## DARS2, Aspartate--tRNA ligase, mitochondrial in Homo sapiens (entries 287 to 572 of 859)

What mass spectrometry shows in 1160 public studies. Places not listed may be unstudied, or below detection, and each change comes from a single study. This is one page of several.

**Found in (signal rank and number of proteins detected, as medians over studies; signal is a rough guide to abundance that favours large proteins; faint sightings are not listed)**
• OE33 cells: #1400 of 4600 (2 studies, 790 to 2000)
• neural stem cells: #1900 of 8400 (2 studies, 1600 to 2100)
• HepaRG cells: #970 of 2200 (3 studies, 890 to 1000)
• glioblastoma stem cells: #1100 of 2900 (2 studies, 570 to 1700)
• primary hepatocytes: #1500 of 5400 (2 studies, 1200 to 1800)
• white matter: #1700 of 6900 (1 study)
• endothelial colony forming cells: #1900 of 8300 (1 study)
• Kasumi-1 cells: #1400 of 4500 (3 studies, 1200 to 1700)
• AGS cells: #1500 of 5300 (3 studies, 1000 to 1800)
• bladder cancer cell lines: #1500 of 4900 (1 study)
• diffuse intrinsic pontine glioma cells: #1100 of 2600 (1 study)
• CHLA-266 cells: #1100 of 2700 (1 study)
• skeletal muscle fibers: #1000 of 2400 (3 studies, 790 to 1200)
• SCC-25 cells: #1200 of 3300 (1 study)
• sperm: #1400 of 4500 (6 studies, 1000 to 1800)
• cholangiocytes: #1800 of 7500 (1 study)
• SNU-C5 cells: #1900 of 8000 (1 study)
• HT-29 cells: #1800 of 7500 (5 studies, 840 to 3500)
• glioblastoma cells: #1700 of 6400 (5 studies, 830 to 2200)
• induced neurons: #1900 of 7600 (3 studies, 860 to 2400)
• KM12C cells: #1800 of 6800 (1 study)
• THP-1 cells: #1500 of 4600 (18 studies, middle half 1300 to 1800)
• MEG-01 cells: #1800 of 7300 (2 studies, 1700 to 2000)
• U1 cells (Homo sapiens with Human immunodeficiency virus 1): #1700 of 6400 (1 study)
• exocrine pancreas parenchyma: #1700 of 5900 (1 study)
• OMM2.5 cells: #1300 of 3400 (1 study)
• CD4+ CAR-T cells: #1500 of 5100 (1 study)
• right ventricle myocardium: #1100 of 2600 (1 study)
• HUVEC: #1800 of 6500 (5 studies, 1600 to 3100)
• KM12SM cells: #1800 of 6700 (1 study)
• HBEC3-KT cells: #1500 of 4600 (1 study)
• peripheral blood mononuclear cells: #1700 of 6100 (4 studies, 510 to 2400)
• colorectal adenoma: #1600 of 5200 (2 studies, 1100 to 2100)
• H4 cells: #1600 of 5100 (1 study)
• SW1990 cells: #1800 of 7000 (1 study)
• astrocytes (Homo sapiens with Human immunodeficiency virus 1 with Severe acute respiratory syndrome coronavirus 2): #1600 of 5600 (1 study)
• A673 cells: #1700 of 5900 (2 studies, 1500 to 1900)
• BxPC-3 cells: #1300 of 3400 (2 studies)
• UT-7 cells: #1700 of 5900 (1 study)
• ovarian tumor: #1900 of 7300 (3 studies, 1600 to 2400)
• craniopharyngioma: #1300 of 3600 (1 study)
• tonsil: #1600 of 5000 (1 study)
• imBMEP-A cells: #1300 of 3500 (1 study)
• HepG2 cells: #1700 of 5800 (21 studies, middle half 1400 to 1900)
• NALM-6 cells: #2000 of 8100 (1 study)
• cardiac microtissue: #1300 of 3300 (1 study)
• SK-N-BE(2)-C cells: #1500 of 4700 (1 study)
• induced pluripotent stem cells: #1900 of 7500 (16 studies, middle half 1600 to 2300)
• TEX cells: #1800 of 6800 (1 study)
• iPSC-derived retinal pigment epithelium: #1900 of 7600 (1 study)
• U2OS cells: #1600 of 5000 (19 studies, middle half 1400 to 1900)
• NCI-H1975 cells: #1700 of 5500 (2 studies, 1100 to 2200)
• mammary epithelial and breast cancer cell lines: #1500 of 4300 (1 study)
• Ishikawa cells: #1600 of 5400 (2 studies, 1100 to 2200)
• SW620 cells: #1800 of 6700 (4 studies, 1400 to 2700)
• subcutaneous adipose tissue: #1600 of 4800 (2 studies, 88 to 3000)
• stem cell-derived cardiomyocyte aggregates: #1400 of 4000 (1 study)
• osteoblasts: #1900 of 7100 (1 study)
• colorectal tumor: #1600 of 5100 (4 studies, 1200 to 2000)
• prostate cancer organoids: #1900 of 7100 (1 study)
• neural progenitor cells: #2000 of 7300 (3 studies, 1600 to 3500)
• HFFF-TERT fibroblasts (Homo sapiens with Vaccinia virus): #1900 of 6900 (2 studies, 1400 to 2400)
• JSQ-3 cells: #1300 of 3300 (1 study)
• Caco-2 cells (Homo sapiens with Severe acute respiratory syndrome coronavirus 2): #1600 of 5100 (4 studies, 820 to 2100)
• pleura: #1700 of 5500 (1 study)
• HFFF-TERT fibroblasts: #1900 of 6900 (2 studies, 1400 to 2400)
• OVCAR-8 cells: #1800 of 6000 (3 studies, 1400 to 1900)
• cardiac organoids: #1700 of 5200 (2 studies, 1200 to 2200)
• iPSC-derived neural cells: #2100 of 8300 (1 study)
• tubulointerstitium: #830 of 1300 (1 study)
• Panc-1 cells: #1900 of 6600 (5 studies, 1800 to 2300)
• endometrium: #1500 of 4000 (1 study)
• breast tumor: #1500 of 4400 (6 studies, 880 to 2500)
• iPSC-derived neurons: #1900 of 6800 (6 studies, 1500 to 2600)
• MDA-MB-231-LM2 cells: #1800 of 5600 (1 study)
• monocyte-derived macrophages: #1800 of 5700 (7 studies, 750 to 2100)
• endothelial cells: #1200 of 2700 (2 studies, 490 to 1900)
• pancreatic islets: #1800 of 5800 (2 studies)
• myocardium: #1300 of 2800 (1 study)
• LUHMES cells: #1600 of 4700 (2 studies, 1300 to 1900)
• HCT-15 cells: #1700 of 5400 (1 study)
• umbilical vein endothelial cells: #1800 of 5900 (3 studies, 1800 to 2200)
• glioblastoma primary cells: #1300 of 3200 (1 study)
• astrocytes (Homo sapiens with Severe acute respiratory syndrome coronavirus 2): #1800 of 5600 (1 study)
• BEAS-2B cells: #1700 of 5100 (2 studies)
• synovial membrane: #2000 of 7000 (1 study)
• metastatic pancreatic ductal adenocarcinoma tumor: #2000 of 7000 (1 study)
• WM-266-4 cells: #1200 of 2500 (1 study)
• GAMG cells: #2000 of 7000 (2 studies, 1800 to 2200)
• C1R cells: #1100 of 2200 (1 study)
• adrenal gland: #1900 of 6300 (3 studies, 1400 to 2600)
• MFM223 and MDA-MB-231 cells: #2000 of 6900 (1 study)
• retinal pigment epithelium: #2000 of 7100 (1 study)
• HPAF-II cells: #1500 of 3800 (2 studies, 1400 to 1600)
• fibroblasts: #2000 of 7000 (4 studies, 1200 to 3200)
• low-grade serous ovarian cancer cells: #1400 of 3400 (1 study)
• pelvis: #1800 of 5400 (1 study)
• skull bone marrow: #1600 of 4300 (1 study)
• monocytes (Homo sapiens with Zika virus): #1300 of 2800 (1 study)
• intrahepatic cholangiocarcinoma cell lines: #1200 of 2700 (1 study)
• breast: #2000 of 6600 (2 studies, 1900 to 2000)
• A-498 cells: #1800 of 5300 (2 studies, 1300 to 2300)
• SUM159PT cells: #1800 of 5600 (5 studies, 1700 to 3900)
• BT40 cells: #1700 of 4600 (1 study)
• JeKo-1 cells: #1800 of 5500 (1 study)
• induced hepatocytes: #1900 of 5900 (1 study)
• intestinal epithelial cell monolayers: #1800 of 5500 (1 study)
• ovarian carcinoma: #1600 of 4400 (1 study)
• HaCaT cells (Homo sapiens with Human alphaherpesvirus 1): #1900 of 5800 (1 study)
• skeletal muscle myotubes: #1400 of 3400 (2 studies, 600 to 2300)
• thoracic aorta: #2000 of 6800 (1 study)
• PL45 cells: #1200 of 2500 (1 study)
• urothelial cells (Homo sapiens with BK polyomavirus): #2100 of 7500 (1 study)
• AMO-1 cells: #1600 of 3900 (2 studies, 1300 to 1800)
• HFF-1 cells: #2100 of 7200 (2 studies, 1800 to 2500)
• astrocytes: #1700 of 4800 (2 studies, 1700 to 1800)
• BLM cells: #2200 of 7700 (1 study)
• HUVEC-CS cells: #1900 of 5900 (1 study)
• iPSC-derived astrocytes (Homo sapiens with JC polyomavirus): #2200 of 7600 (1 study)
• colon organoids: #1900 of 5400 (2 studies, 1100 to 2600)
• urothelial cells: #2200 of 7500 (1 study)
• pancreatic tumor: #2300 of 8200 (2 studies)
• bone marrow mesenchymal stem cells: #1900 of 5500 (2 studies, 1800 to 2000)
• iPS cells: #1500 of 3400 (5 studies, 1100 to 2000)
• ReN-derived astrocytes: #1200 of 2300 (1 study)
• liver: #1700 of 4700 (18 studies, middle half 1500 to 2100)
• brain microvascular endothelial cells: #1800 of 4900 (5 studies, 1700 to 2100)
• cultured adipocytes: #2000 of 6000 (1 study)
• NCH82 cells: #1300 of 2600 (1 study)
• iPSC-derived myoblasts: #1900 of 5700 (1 study)
• PC-3 cells: #2000 of 5800 (10 studies, middle half 1600 to 2200)
• QH cells: #1500 of 3500 (1 study)
• SW480 and SW620 cells: #1600 of 3700 (1 study)
• bone marrow reticulocytes: #1100 of 1700 (1 study)
• DAOY cells: #2000 of 5900 (2 studies, 1900 to 2100)
• SNU-387 cells: #2100 of 6300 (2 studies, 1500 to 2600)
• RC-K8 cells: #2300 of 7800 (1 study)
• pancreatic cancer cell lines: #1600 of 3500 (1 study)
• cancer-associated fibroblasts: #2200 of 6700 (2 studies, 1600 to 2700)
• 451Lu cells: #1700 of 4000 (1 study)
• brain: #1900 of 5100 (3 studies, 1800 to 2600)
• kidney tubular epithelial cells: #2500 of 9200 (1 study)
• ERα-CALUX cells: #1800 of 4700 (1 study)
• blood platelets: #1600 of 3700 (2 studies, 1100 to 2100)
• NCI-H2030 cells: #2000 of 5600 (2 studies, 1800 to 2200)
• low-grade serous ovarian carcinoma cell lines: #2000 of 5500 (1 study)
• microglia: #2300 of 7200 (1 study)
• 1BR3-hTERT cells: #2300 of 7400 (1 study)
• RKO cells: #2100 of 5900 (7 studies, 1500 to 3100)
• mature monocyte-derived dendritic cells (Homo sapiens with human herpesvirus 1): #1600 of 3800 (1 study)
• DLD-1 cells: #2200 of 6600 (5 studies, 1400 to 3000)
• embryonic stem cells: #2300 of 7200 (5 studies, 1100 to 3000)
• colon mucosa: #1700 of 4100 (2 studies, 1400 to 2100)
• patient-derived glioblastoma cells: #1700 of 4100 (1 study)
• colon: #1800 of 4400 (5 studies, 1300 to 2100)
• B cells: #1900 of 4900 (2 studies, 940 to 2800)
• limbal epithelial stem cells: #1700 of 4100 (1 study)
• LGG275 astrocytoma cells: #2000 of 5300 (1 study)
• lung: #2100 of 5800 (5 studies, 1100 to 2900)
• rectal cancer: #1700 of 4000 (1 study)
• Hs 766T cells: #1400 of 2700 (1 study)
• platelets: #1600 of 3500 (4 studies, 1200 to 2100)
• fibroblasts (Homo sapiens with Murine respirovirus): #2300 of 7300 (1 study)
• renal proximal tubular epithelial cells: #2400 of 7500 (1 study)
• brain endothelial cells: #2500 of 8500 (1 study)
• EGI-1 cells: #2100 of 5800 (1 study)
• ileum: #1600 of 3500 (1 study)
• SCC61 cells: #1600 of 3300 (1 study)
• U-87 MG cells: #2400 of 7900 (2 studies, 2000 to 2900)
• HCT116 cells: #2100 of 5800 (27 studies, middle half 1800 to 2300)
• 1411H cells: #1200 of 2100 (1 study)
• RS4;11 cells: #2100 of 5800 (1 study)
• T cells: #1700 of 4000 (5 studies, 1600 to 2300)
• HFFF-TERT fibroblasts (Homo sapiens with Human betaherpesvirus 5): #2300 of 7000 (2 studies, 1800 to 2800)
• dermal fibroblasts: #2200 of 6400 (3 studies, 1700 to 3700)
• SGBS preadipocytes: #1400 of 2600 (1 study)
• U937 cells: #2000 of 5400 (6 studies, 1000 to 3700)
• iPSC-derived neuronal cells: #2400 of 7600 (1 study)
• melanoma: #2400 of 7400 (2 studies, 1800 to 3000)
• renal proximal tubular epithelial cells (Homo sapiens with BK polyomavirus): #2400 of 7500 (1 study)
• keratinocytes: #1800 of 4100 (6 studies, 880 to 2600)
• IMR-32 cells: #1600 of 3200 (1 study)
• NUGC-4 cells: #1400 of 2300 (1 study)
• triple-negative breast cancer cells: #1300 of 2300 (1 study)
• HPNE cells: #2000 of 4900 (1 study)
• RD cells (Homo sapiens with Enterovirus A71): #1400 of 2600 (1 study)
• CuFi-5 cells: #1700 of 3700 (1 study)
• hepatocytes: #1700 of 3800 (6 studies, 1300 to 2000)
• sputum: #1400 of 2600 (1 study)
• MDA-MB-435 cells: #1300 of 2000 (1 study)
• regulatory T cells: #1600 of 3100 (1 study)
• CD8+ T cell clones: #1500 of 2800 (1 study)
• aortic endothelial cells: #2200 of 6100 (2 studies, 1800 to 2700)
• pelvis bone marrow: #2100 of 5500 (1 study)
• CD3+ T cells: #1600 of 3100 (1 study)
• entorhinal cortex: #2000 of 4800 (1 study)
• KMS-34 cells: #2000 of 4700 (1 study)
• mesangial cells: #2400 of 6800 (1 study)
• lung endothelial cells: #2700 of 8500 (1 study)
• lung tumor: #2000 of 4700 (5 studies, 1300 to 3600)
• intestinal organoid monolayers (Homo sapiens with microbial community): #2300 of 6300 (1 study)
• substantia nigra: #2100 of 5000 (2 studies, 1900 to 2200)
• kidney endothelial cells: #2700 of 8500 (1 study)
• kidney tubules: #2000 of 5000 (1 study)
• frontal cortex: #2200 of 5500 (2 studies, 1900 to 2400)
• skin organoid epidermis: #2400 of 7100 (1 study)
• bone marrow leukemic blasts: #1400 of 2200 (1 study)
• SeAx cells: #1700 of 3500 (1 study)
• conventional CD4+ T cells: #1600 of 3000 (1 study)
• perirhinal cortex: #2000 of 4900 (1 study)
• tumor: #2300 of 6200 (1 study)
• H1975 cells: #1600 of 3000 (1 study)
• Jurkat cells: #2400 of 6700 (12 studies, middle half 2100 to 2800)
• HPB-ALL cells: #1700 of 3200 (1 study)
• podocytes: #1600 of 2900 (1 study)
• bronchial epithelial cells: #2200 of 5500 (1 study)
• monocyte-derived mature dendritic cells (Homo sapiens with Human alphaherpesvirus 2): #1800 of 3900 (1 study)
• pluripotent stem cells: #2200 of 5600 (1 study)
• macrophages: #1800 of 3600 (2 studies, 1100 to 2400)
• skin: #2100 of 5200 (3 studies, 2100 to 3200)
• embryoid bodies: #2500 of 7200 (1 study)
• occipital artery: #1900 of 4200 (1 study)
• skeletal muscle: #2000 of 4400 (4 studies, 1500 to 3400)
• pancreatic stroma: #2200 of 5300 (1 study)
• cardiac endothelial cells: #2700 of 8400 (1 study)
• CFPAC-1 cells: #1400 of 2300 (1 study)
• bronchial epithelial cells (Homo sapiens with Severe acute respiratory syndrome-related coronavirus): #2200 of 5400 (1 study)
• CA1 region of hippocampus: #2200 of 5300 (1 study)
• RCC4 cells: #2400 of 6300 (1 study)
• brown adipocytes: #1700 of 3100 (1 study)
• KBM-7 cells: #2600 of 7500 (1 study)
• U251 cells: #2200 of 5400 (3 studies, 2000 to 2600)
• oral squamous cell carcinoma: #2000 of 4600 (1 study)
• myotubes: #2100 of 4800 (1 study)
• MDA-MB-231 cells: #2100 of 4900 (27 studies, middle half 1600 to 2700)
• NB4 cells: #2100 of 4900 (2 studies, 2100 to 2200)
• iPSC-derived midbrain progenitor cells: #2500 of 6700 (1 study)
• foreskin fibroblasts: #2600 of 7200 (1 study)
• prefrontal cortex: #2800 of 8500 (1 study)
• brainstem: #1900 of 4000 (1 study)
• cortical organoids: #2100 of 4800 (3 studies, 1600 to 2900)
• NCI-H1568 cells: #2600 of 7200 (1 study)
• hepatic stellate cells: #2500 of 6400 (1 study)
• CD8+ T cells: #1600 of 2800 (2 studies)
• induced regulatory T cells: #1800 of 3500 (1 study)
• vertebra: #2300 of 5700 (1 study)
• neuroepithelial stem cells: #1800 of 3200 (1 study)
• PC-3 and PC-3M cells: #1600 of 2600 (1 study)
• blood outgrowth endothelial cells: #2900 of 8300 (1 study)
• A431/CCKBR cells: #1900 of 3500 (1 study)
• neuroblastoma cells: #1900 of 3800 (1 study)
• iPSC-derived cardiomyocyte differentiation culture: #2100 of 4400 (1 study)
• PeTa cells: #1900 of 3700 (1 study)
• BJ-5ta cells: #2500 of 6400 (1 study)
• monocyte-derived mature dendritic cells (Homo sapiens with Human alphaherpesvirus 1): #2000 of 3900 (1 study)
• germinal vesicle oocytes: #2500 of 6000 (1 study)
• stem cell-derived cerebral organoids: #2400 of 5600 (1 study)
• sonicate fluid: #1700 of 2700 (1 study)
• skull: #2100 of 4200 (2 studies, 2000 to 2100)
• visceral adipose tissue: #1600 of 2500 (1 study)
• HFF-1 cells (Homo sapiens with Human betaherpesvirus 5): #2300 of 5100 (1 study)
• hippocampal graft (Homo sapiens with Mus musculus): #2800 of 7600 (1 study)
• internal thoracic artery endothelial cells: #1800 of 3000 (1 study)
• bronchial epithelial cells (Homo sapiens with Severe acute respiratory syndrome coronavirus 2): #2400 of 5400 (1 study)
• cerebellum: #2000 of 3800 (3 studies, 1800 to 2300)
• ACH-3P cells: #1700 of 2600 (1 study)
• thyroid: #1500 of 2200 (1 study)
• cancer cell lines: #2700 of 6900 (2 studies, 1800 to 3600)
• pancreatic tumor epithelium: #1800 of 3200 (1 study)
• IGROV1 cells: #2300 of 5200 (1 study)
• GP2d cells: #2600 of 6200 (1 study)
• 3D bone model: #1900 of 3300 (1 study)
• HGEK-16 gingival keratinocytes: #1800 of 3100 (1 study)
• HGEK-16 gingival keratinocytes (Homo sapiens with Aggregatibacter actinomycetemcomitans): #1900 of 3300 (1 study)
• UMRC-2 cells: #1600 of 2400 (1 study)
• dentate gyrus: #2300 of 4900 (1 study)
• hippocampus: #2300 of 4700 (2 studies, 2200 to 2300)
• PEER cells: #1900 of 3400 (1 study)
• transplanted colon organoids: #2300 of 4700 (1 study)
• Purkinje cells: #1900 of 3400 (1 study)
• liver endothelial cells: #3100 of 8400 (1 study)
• SK-MEL-239 cells: #2300 of 4700 (1 study)
• A1847 cells: #2200 of 4400 (1 study)
• NLF cells: #2000 of 3600 (1 study)
• urothelial tumoroids: #2100 of 3800 (1 study)
• intermediate monocytes: #2100 of 4100 (1 study)